## Oxysterol-binding protein homolog C23H4.01c (osh3) in Schizosaccharomyces pombe

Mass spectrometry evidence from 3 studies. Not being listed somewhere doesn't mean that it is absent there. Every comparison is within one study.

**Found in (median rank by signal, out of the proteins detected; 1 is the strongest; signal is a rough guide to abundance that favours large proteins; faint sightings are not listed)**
- cultured cells	no. 1400 of 3000 (2 studies, 1300 to 1400)

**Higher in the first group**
- fission yeast p41-nmt1:slp1 cells grown in EMM | thiamine (3 h, slp1 repression) vs no thiamine (3 h) | 2× (n=4)
- fission yeast p41-nmt1:slp1 cells grown in EMM | thiamine (4 h, slp1 repression) vs 0 h | 2.3× (n=4)
- fission yeast p41-nmt1:slp1 cells grown in EMM | thiamine (5 h, slp1 repression) vs 0 h | 2.7× (n=4)
- fission yeast p41-nmt1:slp1 cells grown in EMM | thiamine (6 h, slp1 repression) vs 0 h | 2.9× (n=4)
- Schizosaccharomyces pombe whole-cell lysates | phosphate-free medium for 8 h vs before starvation | 1.5×
- Schizosaccharomyces pombe whole-cell lysates | phosphate-free medium for 12 h vs before starvation | 1.6×
- Schizosaccharomyces pombe whole-cell lysates | phosphate-free medium for 24 h vs before starvation | 1.8×